== SPAC22G7.11c (UPF0654 protein C22G7.11c) in Schizosaccharomyces pombe ==

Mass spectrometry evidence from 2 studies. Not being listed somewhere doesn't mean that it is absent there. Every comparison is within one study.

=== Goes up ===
phosphate-free medium for 8 h vs before starvation [Schizosaccharomyces pombe whole-cell lysates]: 6.1-fold
phosphate-free medium for 12 h vs before starvation [Schizosaccharomyces pombe whole-cell lysates]: 7.9-fold
phosphate-free medium for 24 h vs before starvation [Schizosaccharomyces pombe whole-cell lysates]: 12-fold
phosphate starvation for 12 h vs phosphate-replete medium [culture medium of Schizosaccharomyces pombe cells grown in defined synthetic medium for 12 h]: 2.1-fold (n=3)